# Neurospora crassa RRM domain-containing protein (NCU07548) [Q7S301]

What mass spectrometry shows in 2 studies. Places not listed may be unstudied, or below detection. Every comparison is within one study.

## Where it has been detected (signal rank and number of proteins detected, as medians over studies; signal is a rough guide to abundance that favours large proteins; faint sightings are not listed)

- conidia: #1200 of 3600 (1 study)
- mycelium: #1200 of 3600 (1 study)
- cultured cells: #1800 of 2800 (1 study)